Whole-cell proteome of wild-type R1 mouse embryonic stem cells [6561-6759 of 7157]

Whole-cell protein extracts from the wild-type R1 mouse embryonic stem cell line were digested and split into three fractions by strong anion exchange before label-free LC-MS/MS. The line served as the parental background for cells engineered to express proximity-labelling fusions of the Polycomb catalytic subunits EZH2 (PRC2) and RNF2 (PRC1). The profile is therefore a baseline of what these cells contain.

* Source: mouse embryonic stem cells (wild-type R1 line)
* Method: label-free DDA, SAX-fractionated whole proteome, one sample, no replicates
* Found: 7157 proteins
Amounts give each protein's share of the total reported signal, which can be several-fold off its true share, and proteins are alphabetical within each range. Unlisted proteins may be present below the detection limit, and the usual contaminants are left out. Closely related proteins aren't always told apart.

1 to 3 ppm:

| Symbol | Name |
| --- | --- |
| Acot1 | Acyl-coenzyme A thioesterase 1 |
| Aldoart1 | Fructose-bisphosphate aldolase |
| Alg8 | Dolichyl pyrophosphate Glc1Man9GlcNAc2 alpha-1,3-glucosyltransferase |
| Amph | Amphiphysin |
| Ankrd9 | Ankyrin repeat domain-containing protein 9 |
| Arhgap28 | Rho GTPase-activating protein 28 |
| Arhgef25 | Rho guanine nucleotide exchange factor 25 |
| Atxn7l3 | Ataxin-7-like protein 3 |
| B3GNT2 | N-acetyllactosaminide beta-1,3-N-acetylglucosaminyltransferase 2 |
| Bcor | BCL-6 corepressor |
| Btg3 | Protein BTG3 |
| C2cd3 | C2 domain-containing protein 3 |
| Capn15 | Calpain-15 |
| Ccnyl1 | Cyclin-Y-like protein 1 |
| Cdc14b | Dual specificity protein phosphatase CDC14B |
| Cdc6 | Cell division control protein 6 homolog |
| Cdr2l | Cerebellar degeneration-related protein 2-like |
| Cep350 | Centrosome-associated protein 350 |
| Cldn12 | Claudin-12 |
| Cldn7 | Claudin-7 |
| Clmn | Calmin |
| COA4 | Cytochrome c oxidase assembly factor 4 homolog, mitochondrial |
| Coa5 | Cytochrome c oxidase assembly factor 5 |
| Cop1 | E3 ubiquitin-protein ligase COP1 |
| Coro2b | Coronin-2B |
| Cpt1c | Palmitoyl thioesterase CPT1C |
| Cyp4f16 | Cytochrome P450 CYP4F16 |
| D8Ertd738e | Leydig cell tumor 10 kDa protein homolog |
| Dennd1b | DENN domain-containing protein 1B |
| Depdc1a | DEP domain-containing protein 1A |
| Dffb | DNA fragmentation factor subunit beta |
| Dip2a | Disco-interacting protein 2 homolog A |
| Dlg5 | Disks large homolog 5 |
| Dnajc1 | DnaJ homolog subfamily C member 1 |
| Dock4 | Dedicator of cytokinesis protein 4 |
| E2f6 | Transcription factor E2F6 |
| Eda2r | Tumor necrosis factor receptor superfamily member 27 |
| Ell2 | RNA polymerase II elongation factor ELL2 |
| Epb41l3 | Band 4.1-like protein 3 |
| Ermardl2 | DUF4209 domain-containing protein |
| Esrra | Steroid hormone receptor ERR1 |
| Ext2 | Exostosin-2 |
| Extl3 | Exostosin-like 3 |
| Fam221a | Protein FAM221A |
| Farp1 | FERM, ARHGEF and pleckstrin domain-containing protein 1 |
| Fbxo45 | F-box/SPRY domain-containing protein 1 |
| Fut8 | Alpha-(1,6)-fucosyltransferase |
| Gatc | Glutamyl-tRNA(Gln) amidotransferase subunit C, mitochondrial |
| Gbe1 | 1,4-alpha-glucan-branching enzyme |
| Gm10778 | Predicted gene 10778 |
| Gm28043 | E3 ubiquitin-protein ligase RNF8 |
| Gmcl1 | Germ cell-less protein-like 1 |
| Gorab | RAB6-interacting golgin |
| Gstm7 | Glutathione S-transferase Mu 7 |
| Hebp2 | Heme-binding protein 2 |
| Herc3 | Hect domain and RLD 3 |
| Hic2 | Hypermethylated in cancer 2 protein |
| Homer1 | Homer protein homolog 1 |
| Hsf1 | Heat shock factor protein 1 |
| Hycc1 | Hyccin |
| Ift88 | Intraflagellar transport protein 88 homolog |
| Iqce | IQ domain-containing protein E |
| Iqsec3 | IQ motif and SEC7 domain-containing protein 3 |
| Irgq | Immunity-related GTPase family Q protein |
| Itgb1bp1 | Integrin beta-1-binding protein 1 |
| Kif1c | Kinesin-like protein KIF1C |
| Klhl2 | Kelch-like protein 2 |
| Klhl25 | Kelch-like protein 25 |
| Klhl42 | Kelch-like protein 42 |
| Klhl8 | Kelch-like protein 8 |
| Kmt2c | Histone-lysine N-methyltransferase 2C |
| Lig4 | DNA ligase 4 |
| Lnx2 | Ligand of Numb protein X 2 |
| Lrch3 | DISP complex protein LRCH3 |
| Lrrc14 | Leucine-rich repeat-containing protein 14 |
| Lrrc58 | Leucine-rich repeat-containing protein 58 |
| Lrrcc1 | Leucine-rich repeat and coiled-coil domain-containing protein 1 |
| Mafg | Transcription factor MafG |
| Magee2 | MAGE family member E2 |
| Map2 | Microtubule-associated protein |
| Marchf7 | E3 ubiquitin-protein ligase MARCHF7 |
| Mast2 | Microtubule-associated serine/threonine-protein kinase 2 |
| Mast3 | Microtubule-associated serine/threonine-protein kinase 3 |
| Mdm4 | Protein Mdm4 |
| Mettl26 | Methyltransferase-like 26 |
| Mex3d | RNA-binding protein MEX3D |
| Mgat1 | Alpha-1,3-mannosyl-glycoprotein 2-beta-N-acetylglucosaminyltransferase |
| Mib2 | E3 ubiquitin-protein ligase MIB2 |
| mKIAA0632 | MKIAA0632 protein |
| mKIAA1569 | MKIAA1569 protein |
| Mocs1 | Molybdenum cofactor biosynthesis protein 1 |
| Mrtfb | Myocardin-related transcription factor B |
| Msl1 | Male-specific lethal 1 homolog |
| Mtcl3 | Microtubule cross-linking factor 3 |
| Mthfsd | Methenyltetrahydrofolate synthase domain-containing protein |
| Mtmr4 | Phosphatidylinositol-3,5-bisphosphate 3-phosphatase MTMR4 |
| Naglu | Alpha-N-acetylglucosaminidase |
| Ncoa2 | Nuclear receptor coactivator 2 |
| Nefh | Neurofilament heavy polypeptide |
| Neu1 | Sialidase-1 |
| Ngly1 | Peptide-N(4)-(N-acetyl-beta-glucosaminyl)asparagine amidase |
| Nphp4 | Nephrocystin-4 |
| Obi1 | ORC ubiquitin ligase 1 |
| Ooep | Oocyte-expressed protein homolog |
| Otud6a | OTU domain-containing protein 6A |
| Palb2 | Partner and localizer of BRCA2 |
| Pex11a | Peroxisomal membrane protein 11A |
| Pex16 | Peroxisomal membrane protein PEX16 |
| Pex2 | Peroxisome biogenesis factor 2 |
| Phkg2 | Phosphorylase b kinase gamma catalytic chain, liver/testis isoform |
| Phospho1 | Phosphoethanolamine/phosphocholine phosphatase |
| Pomk | Protein O-mannose kinase |
| Ppp1r13l | RelA-associated inhibitor |
| Ppp1r9b | Neurabin-2 |
| Prr36 | cDNA sequence BC068157 |
| Ptov1 | Prostate tumor-overexpressed gene 1 protein homolog |
| Ptprg | Receptor-type tyrosine-protein phosphatase gamma |
| Pwwp2a | PWWP domain-containing protein 2A |
| Pxdn | Peroxidasin homolog |
| Q5XFZ0 | UPF0711 protein C18orf21 homolog |
| Q9D7E4 | UPF0449 protein C19orf25 homolog |
| Rgs12 | Regulator of G-protein signaling 12 |
| Rhog | Rho-related GTP-binding protein RhoG |
| Ring1 | E3 ubiquitin-protein ligase RING1 |
| Rnf168 | E3 ubiquitin-protein ligase RNF168 |
| Rpgrip1l | Protein fantom |
| Rpia | Ribose-5-phosphate isomerase |
| Rxra | Retinoic acid receptor RXR-alpha |
| S1pr2 | Sphingosine 1-phosphate receptor 2 |
| Samtor | S-adenosylmethionine sensor upstream of mTORC1 |
| Satb1 | DNA-binding protein SATB1 |
| Sbno2 | Protein strawberry notch homolog 2 |
| Scai | Protein SCAI |
| Sdc1 | Syndecan-1 |
| Sec22a | Vesicle-trafficking protein SEC22a |
| Senp6 | Sentrin-specific protease 6 |
| Septin3 | Neuronal-specific septin-3 |
| Setd5 | Histone-lysine N-methyltransferase SETD5 |
| Simc1 | SUMO-interacting motif-containing protein 1 |
| Sirt6 | NAD-dependent protein deacylase sirtuin-6 |
| Slc25a24 | Mitochondrial adenyl nucleotide antiporter SLC25A24 |
| Slc25a46 | Mitochondrial outer membrane protein SLC25A46 |
| Slc25a51 | Mitochondrial nicotinamide adenine dinucleotide transporter SLC25A51 |
| Slc43a2 | Large neutral amino acids transporter small subunit 4 |
| Slc4a8 | Electroneutral sodium bicarbonate exchanger 1 |
| Snapc2 | snRNA-activating protein complex subunit 2 |
| Snx11 | Sorting nexin-11 |
| Spata13 | Spermatogenesis associated 13 |
| Specc1 | Cytospin-B |
| Spryd7 | SPRY domain-containing protein 7 |
| Srgap3 | SLIT-ROBO Rho GTPase-activating protein 3 |
| Ssx2ip | Afadin- and alpha-actinin-binding protein |
| Stard10 | START domain-containing protein 10 |
| Swsap1 | ATPase SWSAP1 |
| Syde2 | Synapse defective 1, Rho GTPase, homolog 2 (C. elegans) |
| Tab2 | TGF-beta-activated kinase 1 and MAP3K7-binding protein 2 |
| Tagln3 | Transgelin-3 |
| Tango2 | Transport and Golgi organization 2 homolog |
| Tatdn3 | Putative deoxyribonuclease TATDN3 |
| Tax1bp3 | Tax1-binding protein 3 |
| Tbc1d1 | TBC1 domain family member 1 |
| Tbc1d24 | TBC1 domain family member 24 |
| Tcirg1 | V-type proton ATPase subunit a |
| Tcp11l1 | T-complex protein 11-like protein 1 |
| Tdg | G/T mismatch-specific thymine DNA glycosylase |
| Thtpa | Thiamine-triphosphatase |
| Tmem115 | Transmembrane protein 115 |
| Tmem259 | Membralin |
| Tmem59 | Transmembrane protein 59 |
| Tns1 | Tensin-1 |
| Topors | E3 ubiquitin-protein ligase Topors |
| Trim23 | E3 ubiquitin-protein ligase TRIM23 |
| Tspan13 | Tetraspanin-13 |
| Tspyl1 | Testis-specific Y-encoded-like protein 1 |
| Tstd2 | Thiosulfate sulfurtransferase/rhodanese-like domain-containing protein 2 |
| Ttc14 | Tetratricopeptide repeat protein 14 |
| Twsg1 | Twisted gastrulation protein homolog 1 |
| Txndc16 | Thioredoxin domain-containing protein 16 |
| Tysnd1 | Peroxisomal leader peptide-processing protease |
| Usp30 | Ubiquitin carboxyl-terminal hydrolase 30 |
| Vamp4 | Vesicle-associated membrane protein 4 |
| Vill | Villin-like protein |
| Wdr81 | WD repeat-containing protein 81 |
| Xiap | E3 ubiquitin-protein ligase XIAP |
| Xrcc3 | DNA repair protein XRCC3 |
| Zbtb9 | Zinc finger and BTB domain-containing protein 9 |
| Zc3h3 | Zinc finger CCCH domain-containing protein 3 |
| Zc3h6 | Zinc finger CCCH domain-containing protein 6 |
| Zdhhc17 | Palmitoyltransferase ZDHHC17 |
| Zfp212 | Zinc finger protein 212 |
| Zfp36l1 | mRNA decay activator protein ZFP36L1 |
| Zfp472 | KRAB box containing zinc finger protein |
| Zfyve9 | Zinc finger FYVE domain-containing protein |
| Zkscan3 | Zinc finger protein with KRAB and SCAN domains 3 |
| Znf687 | Zinc finger protein 687 |
| Znfx1 | NFX1-type zinc finger-containing protein 1 |
| Zranb1 | Ubiquitin thioesterase Zranb1 |
| Zscan4c/Zscan4f | Zinc finger and SCAN domain containing protein 4C |
| Zzz3 | ZZ-type zinc finger-containing protein 3 |